# Macaca mulatta ATP5F1C ATP synthase subunit gamma

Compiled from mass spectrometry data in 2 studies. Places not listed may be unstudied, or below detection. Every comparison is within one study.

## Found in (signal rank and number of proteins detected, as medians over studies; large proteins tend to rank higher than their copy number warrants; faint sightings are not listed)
hippocampus: no. 120 of 5800 (1 study)
superior temporal gyrus: no. 140 of 6000 (1 study)
frontal pole: no. 150 of 6000 (1 study)
pituitary gland: no. 250 of 7200 (1 study)
stomach: no. 260 of 6600 (1 study)
cecum: no. 300 of 6500 (1 study)
primary visual cortex: no. 160 of 1200 (1 study)
ileocecum: no. 350 of 5300 (1 study)
entorhinal cortex: no. 170 of 1300 (1 study)
dorsolateral prefrontal cortex: no. 160 of 1100 (1 study)
uterus: no. 380 of 4800 (1 study)
spleen: no. 490 of 6400 (1 study)
aortic arch: no. 450 of 4800 (1 study)